FOLD2 (Bifunctional protein FolD 2) in Arabidopsis thaliana

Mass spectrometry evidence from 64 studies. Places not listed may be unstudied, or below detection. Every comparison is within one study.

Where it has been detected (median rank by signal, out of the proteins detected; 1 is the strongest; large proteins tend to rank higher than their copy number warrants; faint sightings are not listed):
root: rank 780 of 5700 (6 studies, 290 to 1200)
rosette: rank 580 of 3100 (4 studies, 390 to 830)
cultured cells: rank 700 of 3500 (3 studies, 680 to 800)
leaf epidermis: rank 730 of 3700 (1 study)
cell suspension culture: rank 850 of 4800 (1 study)
leaf: rank 660 of 2500 (15 studies, middle half 570 to 760)
shoot: rank 940 of 4400 (5 studies, 340 to 1100)
seed: rank 960 of 4600 (2 studies, 840 to 1100)
whole plant: rank 980 of 4600 (5 studies, 260 to 2500)
seedling: rank 900 of 3800 (19 studies, middle half 430 to 1100)
leaf epidermis (Arabidopsis thaliana with Fusarium graminearum): rank 880 of 3600 (1 study)
seedling (Arabidopsis thaliana with Actinacidiphila cocklensis): rank 1000 of 2400 (1 study)
seedling (Arabidopsis thaliana with Actinacidiphila bryophytorum): rank 1000 of 2400 (1 study)
mature pollen: rank 2100 of 3700 (1 study)
dry seed: rank 2000 of 2800 (1 study)

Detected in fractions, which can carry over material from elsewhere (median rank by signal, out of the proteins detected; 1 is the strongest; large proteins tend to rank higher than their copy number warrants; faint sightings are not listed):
cell suspension culture, soluble fraction: rank 680 of 6000 (1 study)
cotyledon, soluble fraction: rank 450 of 1800 (1 study)
leaf, membranes: rank 720 of 2600 (1 study)
hypocotyl, cytosol: rank 800 of 2900 (1 study)
seed, polysomes: rank 1600 of 5300 (1 study)

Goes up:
G. diazotrophicus PAL5 volatiles (21 days) vs no volatiles, in roots of Arabidopsis thaliana seedlings: 3.1x (n=3)
72 h vs 48 h after imbibition, in seeds of Arabidopsis thaliana Col-0: 3.3x (n=3)
150 mM NaCl for 2 days vs untreated, in Col-0, in seedlings of Arabidopsis thaliana Col-0: 2.5x (n=3)

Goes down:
72 h white light vs 0 h (etiolated), in whole seedlings of Arabidopsis thaliana Col-0 grown 3 days in the dark: 1.7x (n=3)

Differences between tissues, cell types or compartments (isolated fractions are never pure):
purified trichomes vs trichome-depleted leaf, in Arabidopsis thaliana: 3.2x lower (n=4)